**Cst3 – Cystatin-C, Mus musculus (entries 1 to 220 of 440)**

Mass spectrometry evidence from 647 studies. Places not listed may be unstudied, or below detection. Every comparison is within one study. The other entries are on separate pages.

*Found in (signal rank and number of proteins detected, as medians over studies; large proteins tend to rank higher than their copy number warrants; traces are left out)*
* cerebrospinal fluid  #7 of 900 (8 studies, middle half 5 to 8)
* brain interstitial fluid  #11 of 510 (1 study)
* seminal vesicle fluid  #17 of 530 (2 studies, 15 to 19)
* blood myeloid cells  #110 of 6000 (1 study)
* amniotic fluid  #38 of 530 (1 study)
* prostate  #130 of 3100 (2 studies, 96 to 170)
* urine  #70 of 580 (7 studies, 14 to 180)
* saliva  #170 of 2700 (1 study)
* microglia  #380 of 6100 (8 studies, middle half 82 to 450)
* pancreatic islets  #360 of 4100 (8 studies, middle half 200 to 530)
* bronchoalveolar lavage fluid  #190 of 1100 (3 studies, 150 to 460)
* mast cells  #540 of 6600 (1 study)
* frontal cortex  #360 of 2800 (2 studies, 200 to 530)
* ascites  #280 of 1500 (2 studies, 150 to 410)
* efferent mesenteric lymph  #140 of 350 (1 study)
* tear fluid  #280 of 1300 (2 studies, 210 to 340)
* peritoneal macrophages  #640 of 6800 (1 study)
* blood plasma  #220 of 760 (13 studies, middle half 190 to 260)
* bone marrow-derived macrophages (Mus musculus with Mycobacterium avium)  #370 of 2100 (1 study)
* brainstem  #580 of 5000 (2 studies, 520 to 630)
* blood serum  #260 of 840 (3 studies, 240 to 330)
* pancreatic beta cells  #470 of 2700 (2 studies, 110 to 830)
* cortex  #460 of 2500 (5 studies, 240 to 920)
* gonadal adipose tissue  #740 of 6400 (1 study)
* bone marrow-derived dendritic cells  #530 of 3200 (1 study)
* afferent mesenteric lymph  #170 of 330 (1 study)
* Hoxb8-derived macrophages  #690 of 5100 (2 studies, 650 to 730)
* MutuDC cells  #780 of 6400 (1 study)
* large intestine  #840 of 7300 (1 study)
* cultured microglia  #870 of 7000 (1 study)
* cortical GFP-negative cells  #660 of 3900 (2 studies, 620 to 700)
* forebrain excitatory neurons  #760 of 4700 (1 study)
* hippocampal graft (Homo sapiens with Mus musculus)  #980 of 7600 (1 study)
* quadriceps muscle  #720 of 4000 (3 studies, 660 to 2100)
* left atrium  #860 of 5300 (2 studies, 720 to 1000)
* stomach  #1000 of 7700 (3 studies, 480 to 2100)
* glomerulus  #970 of 6300 (3 studies, 720 to 2100)
* seminal vesicle  #290 of 560 (1 study)
* olfactory bulb  #740 of 3200 (2 studies, 450 to 1000)
* gastrocnemius muscle  #770 of 3400 (5 studies, 660 to 1200)
* blood plasma (Mus musculus with Candida albicans)  #280 of 450 (1 study)
* Purkinje cells  #680 of 2600 (1 study)
* hippocampus  #880 of 4200 (43 studies, middle half 700 to 1200)
* sperm  #880 of 4200 (3 studies, 720 to 1600)
* thoracic aorta  #1200 of 7900 (1 study)
* paw skin  #1200 of 6900 (2 studies, 880 to 1400)
* MIN6 cells  #1300 of 8300 (1 study)
* J774A.1 cells  #1100 of 5900 (1 study)
* spinal cord  #830 of 3400 (4 studies, 690 to 1100)
* cochlea  #520 of 1300 (1 study)
* right atrium  #1100 of 5500 (2 studies, 810 to 1300)
* rectus femoris muscle  #750 of 2700 (1 study)
* hepatoma cells  #1300 of 8600 (1 study)
* lung neutrophils  #900 of 3800 (1 study)
* nucleus accumbens  #890 of 3600 (2 studies, 840 to 930)
* bone marrow neutrophils  #900 of 3700 (4 studies, 390 to 2500)
* corpus callosum  #1100 of 5100 (2 studies, 830 to 1300)
* dentate gyrus  #950 of 3800 (2 studies, 330 to 1600)
* synovial fluid  #680 of 2000 (1 study)
* gonadal white adipocytes  #1400 of 7600 (1 study)
* small intestine  #1200 of 6000 (2 studies, 760 to 1700)
* cerebral cortex  #1100 of 4500 (15 studies, middle half 730 to 1300)
* orthotopic ovarian tumor  #500 of 930 (1 study)
* splenic red pulp macrophages  #1300 of 6400 (1 study)
* cortico-hippocampal neurons  #1000 of 3800 (1 study)
* striatum  #1200 of 4700 (9 studies, middle half 900 to 1500)
* skeletal muscle  #1000 of 3500 (14 studies, middle half 830 to 1100)
* motor cortex  #790 of 2100 (1 study)
* extensor digitorum longus muscle  #1000 of 3400 (2 studies, 900 to 1100)
* astrocytes  #1500 of 6800 (2 studies, 160 to 2700)
* hypothalamus  #1100 of 3600 (10 studies, middle half 960 to 1100)
* lung tumor  #1300 of 5500 (1 study)
* dorsal root ganglion  #1600 of 7900 (3 studies, 1500 to 2200)
* sciatic nerve  #1400 of 6400 (5 studies, 1200 to 2400)
* right ventricle  #1200 of 4800 (4 studies, 1100 to 1500)
* thalamus  #1700 of 8800 (1 study)
* brain  #1200 of 4400 (43 studies, middle half 700 to 1800)
* forepaw  #780 of 1800 (1 study)
* macrophages  #1400 of 5500 (2 studies, 760 to 2000)
* left ventricle  #1300 of 4700 (6 studies, 1200 to 1700)
* pancreas  #1300 of 4800 (4 studies, 170 to 2100)
* hematopoietic progenitor cells  #1500 of 6600 (1 study)
* peritoneal exudate cells  #1300 of 4700 (1 study)
* kidney tubules  #1500 of 6100 (2 studies, 1400 to 1600)
* bone marrow  #1300 of 4400 (4 studies, 950 to 1700)
* cerebellum  #1200 of 3600 (9 studies, middle half 1000 to 1400)
* immortalized bone marrow-derived macrophages  #1300 of 4400 (5 studies, 510 to 2600)
* GT1-7 cells  #1200 of 3700 (1 study)
* forebrain  #1300 of 4700 (2 studies, 600 to 2100)
* RAW264.7 cells  #1200 of 3800 (6 studies, 290 to 1900)
* cardiomyocytes  #1200 of 3900 (2 studies, 1100 to 1400)
* adipose tissue  #1600 of 6500 (1 study)
* lung fibroblasts  #1700 of 7100 (1 study)
* tibialis anterior muscle  #900 of 2000 (3 studies, 720 to 1000)
* muscle  #1200 of 3500 (2 studies, 950 to 1400)
* C2C12 myotubes  #1200 of 3600 (3 studies, 920 to 2100)
* aortic arch  #910 of 1900 (2 studies, 900 to 920)
* skin  #1100 of 2600 (4 studies, 740 to 2600)
* gonadal white adipose tissue  #670 of 1000 (1 study)
* peripheral nerve  #1200 of 2900 (1 study)
* ventral tegmental area  #1200 of 3200 (1 study)
* thymus  #1900 of 7800 (3 studies, 1900 to 2200)
* soleus muscle  #1500 of 4500 (6 studies, 1300 to 2200)
* cortical astrocytes  #760 of 1200 (1 study)
* bone marrow-derived macrophages  #1600 of 5100 (11 studies, middle half 1300 to 2500)
* subcutaneous white adipose tissue  #1700 of 6100 (3 studies, 720 to 2100)
* visceral adipose tissue  #1800 of 6300 (2 studies, 1200 to 2400)
* brain endothelial cells  #1600 of 4900 (4 studies, 890 to 2000)
* aorta  #1400 of 3600 (5 studies, 570 to 1900)
* circle of Willis  #1400 of 4000 (1 study)
* RAW264.7 cells (Mus musculus with Streptococcus suis)  #1200 of 2800 (1 study)
* heart infarct border zone  #1200 of 2900 (1 study)
* NCU10K cells  #1400 of 3600 (1 study)
* peritoneal mast cells  #1600 of 4700 (1 study)
* midbrain  #1700 of 5100 (1 study)
* kidney glomerulus  #2200 of 8800 (1 study)
* spinal cord macrophages  #2200 of 8400 (1 study)
* brown adipose tissue  #1700 of 5000 (8 studies, middle half 1500 to 2100)
* KP-1 cells  #1400 of 3600 (1 study)
* bone marrow inflammatory monocytes  #2000 of 6700 (1 study)
* hippocampal slice culture  #1000 of 1800 (1 study)
* immortalized macrophages  #1400 of 3400 (2 studies, 280 to 2600)
* aortic root  #1200 of 2400 (1 study)
* spleen  #2000 of 6600 (11 studies, middle half 1600 to 2400)
* pancreatic ductal adenocarcinoma xenograft (Homo sapiens with Mus musculus)  #1300 of 2800 (1 study)
* BV-2 cells  #2100 of 7100 (2 studies, 1700 to 2500)
* femur  #1500 of 3700 (2 studies, 490 to 2600)
* epididymal white adipose tissue  #1700 of 4800 (5 studies, 760 to 2200)
* IMG microglial cells  #2200 of 7700 (2 studies, 1900 to 2600)
* superior mesenteric artery  #1200 of 2400 (1 study)
* skin fibroblasts  #1900 of 5400 (1 study)
* intestinal crypts  #1600 of 4100 (1 study)
* Paneth cells (Mus musculus with Salmonella enterica)  #1800 of 4600 (1 study)
* heart  #1600 of 3700 (29 studies, middle half 1000 to 1800)
* lung  #2000 of 5700 (17 studies, middle half 1700 to 2500)
* embryonic fibroblasts  #2100 of 6400 (19 studies, middle half 1700 to 2600)
* blood basophils  #1600 of 3700 (1 study)
* hippocampal CA pyramidal cell layer  #1600 of 3800 (1 study)
* dentate gyrus granule cell layer  #1700 of 3700 (1 study)
* flexor digitorum brevis muscle  #1100 of 1700 (1 study)
* Paneth cells  #1900 of 4600 (1 study)
* 3T3-L1 adipocytes  #1300 of 2200 (1 study)
* KPK cells  #1700 of 3700 (1 study)
* neuroblastoma tumor  #2500 of 8200 (2 studies, 1300 to 3800)
* skeletal muscle fibers  #1200 of 1800 (1 study)
* bone marrow monocytes  #1900 of 4100 (1 study)
* retina  #2000 of 4600 (8 studies, middle half 1900 to 2300)
* monocytic MDSCs  #1300 of 1900 (1 study)
* osteoclasts  #1700 of 3400 (1 study)
* heart left ventricle  #1900 of 4200 (3 studies, 1500 to 2700)
* cortical cultures  #1900 of 4200 (1 study)
* nucleus pulposus  #1900 of 4300 (1 study)
* subcutaneous adipose tissue  #2400 of 6200 (2 studies, 2300 to 2400)
* colon  #2600 of 7500 (5 studies, 2200 to 3100)
* back skin  #1800 of 3600 (1 study)
* full-grown oocytes  #2000 of 4200 (1 study)
* testis  #2600 of 7200 (5 studies, 2400 to 2700)
* hippocampal neurons  #2700 of 7300 (2 studies, 1700 to 3600)
* pulmonary artery smooth muscle cells  #1500 of 2200 (1 study)
* prefrontal cortex  #2300 of 5600 (4 studies, 920 to 2400)
* medial prefrontal cortex  #1500 of 2400 (1 study)
* podocytes  #2700 of 7400 (1 study)
* kidney  #2400 of 5500 (20 studies, middle half 1800 to 2600)
* jejunum  #2800 of 7600 (2 studies, 1700 to 3800)
* neural stem cells  #2600 of 6500 (2 studies, 1300 to 3900)
* NIH-3T3 cells  #2500 of 5700 (5 studies, 1400 to 4300)
* pancreatic cancer cells  #2800 of 7100 (1 study)
* Hoxb8-derived neutrophils  #2100 of 3900 (1 study)
* leukemia stem cells  #2600 of 6100 (2 studies, 2300 to 2800)
* neural retina  #2400 of 5300 (1 study)
* glomeruli  #3300 of 9700 (1 study)
* Neuro-2a cells  #2800 of 6900 (3 studies, 2300 to 3700)
* pelvis  #2600 of 6100 (1 study)
* forearm bone  #2700 of 6400 (1 study)
* sublingual gland  #2100 of 3900 (1 study)
* mixed forebrain culture  #2000 of 3300 (1 study)
* MEF cells  #2500 of 5100 (1 study)
* calvarial osteoblasts  #2400 of 4800 (1 study)
* T cells  #2600 of 5700 (2 studies, 930 to 4300)
* B cells  #2700 of 6000 (1 study)
* primary myoblasts  #2200 of 4100 (1 study)
* small intestine epithelium  #2500 of 4900 (1 study)
* cortical neurons  #2800 of 6000 (5 studies, 2100 to 4800)
* calvaria  #2400 of 4600 (1 study)
* CD4+ T cells  #2900 of 6400 (4 studies, 2200 to 3900)
* lineage-negative bone marrow cells  #2300 of 4000 (1 study)
* pericytes  #2600 of 5000 (1 study)
* fibroblasts  #3300 of 7900 (1 study)
* small cell lung cancer cells  #2800 of 5700 (1 study)
* Hoxb8 progenitor cells  #2600 of 4800 (1 study)
* cancer-associated fibroblasts  #2800 of 5500 (1 study)
* spinal cord stem cell cultures  #2700 of 4900 (1 study)
* C2C12 cells  #3000 of 6100 (2 studies, 2000 to 4000)
* pluripotent stem cells  #3300 of 7000 (1 study)
* spleen T cells  #2300 of 3300 (1 study)
* MII oocytes  #2900 of 5200 (2 studies, 2400 to 3300)
* intestinal epithelial cells  #3400 of 7300 (1 study)
* tenocytes  #3200 of 6200 (1 study)
* reprogrammed hepatocytes  #2500 of 3800 (1 study)
* alveolar macrophages  #2600 of 4000 (1 study)
* embryonic stem cells  #3100 of 5600 (6 studies, 2300 to 4700)
* ovary  #3400 of 6900 (2 studies, 3400 to 3500)
* cortical cultures (Mus musculus with Human alphaherpesvirus 1)  #2600 of 4100 (1 study)
* colon epithelial cells  #3500 of 6800 (1 study)
* kidney medullary cells  #2700 of 4200 (1 study)
* liver-recruited macrophages  #2900 of 4600 (1 study)
* Th2 cells  #3600 of 7200 (2 studies, 3100 to 4000)
* BMA3.1A7 cells  #3200 of 5500 (1 study)
* cecum  #2800 of 4200 (1 study)
* cardiac outflow tract  #3500 of 6200 (1 study)
* marginal zone B cells  #3100 of 4900 (1 study)
* splenic marginal zone B cells  #3100 of 4900 (1 study)
* liver  #3400 of 5900 (31 studies, middle half 3000 to 4100)
* intestine  #3900 of 7800 (2 studies, 3500 to 4400)
* muscle stem cells  #3400 of 5900 (2 studies, 2200 to 4600)
* CLU177 cells  #2900 of 4100 (1 study)
* pancreatic cancer organoids  #3200 of 5100 (1 study)
* mammary xenograft tumor (Homo sapiens with Mus musculus)  #4100 of 8100 (1 study)
* diaphragm  #3500 of 6100 (1 study)
* colon (Mus musculus with Citrobacter rodentium)  #3100 of 4700 (1 study)